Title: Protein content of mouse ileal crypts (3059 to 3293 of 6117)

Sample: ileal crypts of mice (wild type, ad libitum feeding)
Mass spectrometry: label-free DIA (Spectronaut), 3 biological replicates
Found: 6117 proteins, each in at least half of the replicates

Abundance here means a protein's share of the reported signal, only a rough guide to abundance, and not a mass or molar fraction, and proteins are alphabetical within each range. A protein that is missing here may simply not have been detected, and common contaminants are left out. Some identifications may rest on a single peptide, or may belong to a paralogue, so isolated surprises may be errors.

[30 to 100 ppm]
Aak1 – AP2-associated protein kinase 1
Abcd1 – ATP-binding cassette sub-family D member 1
Abhd12 – Lysophosphatidylserine lipase ABHD12
Actr10 – Actin-related protein 10
Adprs – ADP-ribosylhydrolase ARH3
Alg10b – Dol-P-Glc:Glc(2)Man(9)GlcNAc(2)-PP-Dol alpha-1,2-glucosyltransferase
Arrb1 – Beta-arrestin-1
Ascc2 – Activating signal cointegrator 1 complex subunit 2
Aspscr1 – Tether containing UBX domain for GLUT4
Atp6v0a1 – V-type proton ATPase 116 kDa subunit a 1
Atp6v1c1 – V-type proton ATPase subunit C 1
Bag2 – BAG family molecular chaperone regulator 2
Baz2a – Bromodomain adjacent to zinc finger domain protein 2A
Bckdhb – 2-oxoisovalerate dehydrogenase subunit beta, mitochondrial
Bzw2 – eIF5-mimic protein 1
C2cd2l – Phospholipid transfer protein C2CD2L
Casd1 – N-acetylneuraminate (7)9-O-acetyltransferase
Ccdc6 – Coiled-coil domain-containing protein 6
Cep104 – Centrosomal protein of 104 kDa
Cfdp1 – Craniofacial development protein 1
Cgref1 – Cell growth regulator with EF hand domain protein 1
Chrac1 – Chromatin accessibility complex protein 1
Ciao2b – Cytosolic iron-sulfur assembly component 2B
Clcn3 – H(+)/Cl(-) exchange transporter 3
Cmbl – Carboxymethylenebutenolidase homolog
Cmc1 – COX assembly mitochondrial protein homolog
Cnep1r1 – Nuclear envelope phosphatase-regulatory subunit 1
Cog5 – Conserved oligomeric Golgi complex subunit 5
Commd3 – COMM domain-containing protein 3
Coq5 – 2-methoxy-6-polyprenyl-1,4-benzoquinol methylase, mitochondrial
Cox7a2l – Cytochrome c oxidase subunit 7A2-like, mitochondrial
Cpsf1 – Cleavage and polyadenylation specificity factor subunit 1
Cryzl1 – Quinone oxidoreductase-like protein 1
Csnk2a1 – Casein kinase II subunit alpha
Ctsl – Procathepsin L
Cwc27 – Spliceosome-associated protein CWC27 homolog
Dhodh – Dihydroorotate dehydrogenase (quinone), mitochondrial
Diablo – Diablo IAP-binding mitochondrial protein
Dnajc8 – DnaJ homolog subfamily C member 8
Dock1 – Dedicator of cytokinesis protein 1
Dock7 – Dedicator of cytokinesis protein 7
Dph5 – Diphthine methyl ester synthase
Dtx3l – E3 ubiquitin-protein ligase DTX3L
Dynlt1 – Dynein light chain Tctex-type 1
Elf1 – ETS-related transcription factor Elf-1
Elmo3 – Engulfment and cell motility protein 3
Epn1 – Epsin-1
Eps15l1 – Epidermal growth factor receptor substrate 15-like 1
Erbin – Erbin
Ermp1 – Endoplasmic reticulum metallopeptidase 1
Exoc1 – Exocyst complex component 1
Exosc10 – Exosome complex component 10
Fads1 – Acyl-CoA (8-3)-desaturase
Faf1 – FAS-associated factor 1
Fam107b – Protein FAM107B
Fam83b – Protein FAM83B
Fam83e – Protein FAM83E
Fam83f – Protein FAM83F
Farp2 – FERM, ARHGEF and pleckstrin domain-containing protein 2
Fip1l1 – Pre-mRNA 3'-end-processing factor FIP1
Fsd1l – FSD1-like protein
Fuom – Fucose mutarotase
Fxyd3 – FXYD domain-containing ion transport regulator 3
Gabpa – GA-binding protein alpha chain
Gak – Cyclin-G-associated kinase
Gclc – Glutamate--cysteine ligase catalytic subunit
Git1 – ARF GTPase-activating protein GIT1
Gnpnat1 – Glucosamine 6-phosphate N-acetyltransferase
Gopc – Golgi-associated PDZ and coiled-coil motif-containing protein
Grcc10 – Protein C10
Gstt1 – Glutathione S-transferase theta-1
Gtf2f2 – General transcription factor IIF subunit 2
Hmgn2 – Non-histone chromosomal protein HMG-17
Hpgd – 15-hydroxyprostaglandin dehydrogenase [NAD(+)]
Htatsf1 – 17S U2 SnRNP complex component HTATSF1
Huwe1 – E3 ubiquitin-protein ligase HUWE1
Iba57 – Iron-sulfur cluster assembly factor IBA57, mitochondrial
Ifi27l2b – Interferon alpha-inducible protein 27-like protein 2B
Igkv12-41 – Immunoglobulin kappa chain variable 12-41
Igkv5-48 – Immunoglobulin kappa variable 5-48
Imp4 – U3 small nucleolar ribonucleoprotein protein IMP4
Ino80b – INO80 complex subunit B
Ints4 – Integrator complex subunit 4
Itga1 – Integrin alpha-1
Kdm8 – Bifunctional peptidase and arginyl-hydroxylase JMJD5
Klc1 – Kinesin light chain 1
Kpna3 – Importin subunit alpha-4
Lactb2 – Endoribonuclease LACTB2
Lgals1 – Galectin-1
Lhpp – Phospholysine phosphohistidine inorganic pyrophosphate phosphatase
Limk2 – LIM domain kinase 2
Lmbrd1 – Lysosomal cobalamin transport escort protein LMBD1
Lrrc23 – Leucine-rich repeat-containing protein 23
Maip1 – m-AAA protease-interacting protein 1, mitochondrial
Mansc1 – MANSC domain-containing protein 1
Mdc1 – Mediator of DNA damage checkpoint protein 1
Mfn1 – Mitofusin-1
Mfn2 – Mitofusin-2
Mgst3 – Glutathione S-transferase 3, mitochondrial
Micos10 – MICOS complex subunit Mic10
Micu1 – Calcium uptake protein 1, mitochondrial
Mien1 – Migration and invasion enhancer 1
Mmab – Corrinoid adenosyltransferase MMAB
Mob1b/Mob1a – MOB kinase activator 1B
Mocs1 – Molybdenum cofactor biosynthesis protein 1
Mocs2 – Molybdopterin synthase sulfur carrier subunit
Mrpl19 – Large ribosomal subunit protein bL19m
Mrpl3 – Large ribosomal subunit protein uL3m
Mrpl35 – Large ribosomal subunit protein bL35m
Mrpl43 – Large ribosomal subunit protein mL43
Mrps2 – Small ribosomal subunit protein uS2m
Msmo1 – Methylsterol monooxygenase 1
Mt-Cyb – Cytochrome b
Mtnd1 – NADH-ubiquinone oxidoreductase chain 1
Myo19 – Unconventional myosin-XIX
Nacc1 – Nucleus accumbens-associated protein 1
Nedd4l – E3 ubiquitin-protein ligase NEDD4-like
Nelfe – Negative elongation factor E
Nifk – MKI67 FHA domain-interacting nucleolar phosphoprotein
Nip7 – 60S ribosome subunit biogenesis protein NIP7 homolog
Nipsnap2 – Protein NipSnap homolog 2
Nme3 – Nucleoside diphosphate kinase 3
Nol4l – Nucleolar protein 4-like
Nras – GTPase NRas
Nt5c3a – Cytosolic 5'-nucleotidase 3A
Ocln – Occludin
Oga – Protein O-GlcNAcase
Osgep – tRNA N6-adenosine threonylcarbamoyltransferase
Oxsm – 3-oxoacyl-[acyl-carrier-protein] synthase, mitochondrial
P01843 – Ig lambda-1 chain C region
Pafah2 – Platelet-activating factor acetylhydrolase 2, cytoplasmic
Parva – Alpha-parvin
Pcbd1 – Pterin-4-alpha-carbinolamine dehydratase
Pcyt1a – Choline-phosphate cytidylyltransferase A
Pdcd2 – Programmed cell death protein 2
Pdcd6 – Programmed cell death protein 6
Pdzk1 – Na(+)/H(+) exchange regulatory cofactor NHE-RF3
Pelp1 – Proline-, glutamic acid- and leucine-rich protein 1
Pes1 – Pescadillo homolog
Pex19 – Peroxisomal biogenesis factor 19
Pfdn1 – Prefoldin subunit 1
Pgm5 – Phosphoglucomutase-like protein 5
Phf8/Phf2 – Histone lysine demethylase PHF8
Phpt1 – 14 kDa phosphohistidine phosphatase
Pip4p2 – Type 2 phosphatidylinositol 4,5-bisphosphate 4-phosphatase
Plaa – Phospholipase A-2-activating protein
Plcg2 – 1-phosphatidylinositol 4,5-bisphosphate phosphodiesterase gamma-2
Plekhb2 – Pleckstrin homology domain-containing family B member 2
Pnliprp1 – Inactive pancreatic lipase-related protein 1
Pofut1 – GDP-fucose protein O-fucosyltransferase 1
Pold2 – DNA polymerase delta subunit 2
Ppm1k – Protein phosphatase Mn(2+)-dependent 1K
Ppp1r14d – Protein phosphatase 1 regulatory subunit 14D
Ppp1r2 – Protein phosphatase inhibitor 2
Ppp4c – Serine/threonine-protein phosphatase 4 catalytic subunit
Ppp5c – Serine/threonine-protein phosphatase 5
Ppp6c – Serine/threonine-protein phosphatase 6 catalytic subunit
Ppt1 – Palmitoyl-protein thioesterase 1
Prap1 – Proline-rich acidic protein 1
Prkaca – cAMP-dependent protein kinase catalytic subunit alpha
Prkar1a – cAMP-dependent protein kinase type I-alpha regulatory subunit
Prkar2b – cAMP-dependent protein kinase type II-beta regulatory subunit
Prr15l – Proline-rich protein 15-like protein
Psmd7 – 26S proteasome non-ATPase regulatory subunit 7
Ptp4a2 – Protein tyrosine phosphatase type IVA 2
Ptpn11 – Tyrosine-protein phosphatase non-receptor type 11
Ptpn2 – Tyrosine-protein phosphatase non-receptor type 2
Pum1 – Pumilio homolog 1
Pygb – Glycogen phosphorylase, brain form
Pym1 – Partner of Y14 and mago
Rad23a – UV excision repair protein RAD23 homolog A
Rbm12 – RNA-binding protein 12
Rbm27 – RNA-binding protein 27
Rbm5 – RNA-binding protein 5
Retreg3 – Reticulophagy regulator 3
Rfc1 – Replication factor C subunit 1
Rfc5 – Replication factor C subunit 5
Rnf126 – E3 ubiquitin-protein ligase RNF126
Rnf14 – E3 ubiquitin-protein ligase RNF14
Rnf186 – E3 ubiquitin-protein ligase RNF186
Rpp30 – Ribonuclease P protein subunit p30
Rpp40 – Ribonuclease P protein subunit p40
Rras2 – Ras-related protein R-Ras2
Rufy1 – RUN and FYVE domain-containing protein 1
S100g – Protein S100-G
Safb2 – Scaffold attachment factor B2
Sel1l3 – Protein sel-1 homolog 3
Serinc3 – Serine incorporator 3
Serpinb5 – Serpin B5
Sh3gl1 – Endophilin-A2
Shc1 – SHC-transforming protein 1
Shpk – Sedoheptulokinase
Sigirr – Single Ig IL-1-related receptor
Slc25a46 – Mitochondrial outer membrane protein SLC25A46
Slc28a2 – Sodium/nucleoside cotransporter 2
Slc31a1 – High affinity copper uptake protein 1
Slc39a4 – Zinc transporter ZIP4
Slc43a2 – Large neutral amino acids transporter small subunit 4
Sntb1 – Beta-1-syntrophin
Srxn1 – Sulfiredoxin-1
Stard4 – StAR-related lipid transfer protein 4
Stat3 – Signal transducer and activator of transcription 3
Stk24 – Serine/threonine-protein kinase 24
Syne2 – Nesprin-2
Taf10 – Transcription initiation factor TFIID subunit 10
Tapt1 – Transmembrane anterior posterior transformation protein 1
Tax1bp1 – Tax1-binding protein 1 homolog
Thy1 – Thy-1 membrane glycoprotein
Tigar – Fructose-2,6-bisphosphatase TIGAR
Timm22 – Mitochondrial import inner membrane translocase subunit Tim22
Tiprl – TIP41-like protein
Tmem120a – Transmembrane protein 120A
Tmem238 – Transmembrane protein 238
Tmem256 – Transmembrane protein 256
Tmem59 – Transmembrane protein 59
Tom1 – Target of Myb1 membrane trafficking protein
Tomm20 – Mitochondrial import receptor subunit TOM20 homolog
Trim25 – E3 ubiquitin/ISG15 ligase TRIM25
Tsfm – Elongation factor Ts, mitochondrial
Tsnax – Translin-associated protein X
Tubal3 – Tubulin alpha chain-like 3
Txndc15 – Thioredoxin domain-containing protein 15
Uba3 – NEDD8-activating enzyme E1 catalytic subunit
Ube2z – Ubiquitin-conjugating enzyme E2 Z
Ubqln2 – Ubiquilin-2
Uqcc4 – Ubiquinol-cytochrome c reductase complex assembly factor 4
Vps4a – Vacuolar protein sorting-associated protein 4A
Vps52 – Vacuolar protein sorting-associated protein 52 homolog
Wdr18 – WD repeat-containing protein 18
Wdr55 – WD repeat-containing protein 55
Xrcc1 – DNA repair protein XRCC1
Yif1b – Protein YIF1B
Zbp1 – Z-DNA-binding protein 1
Zbtb7a – Zinc finger and BTB domain-containing protein 7A
Zdhhc20 – Palmitoyltransferase ZDHHC20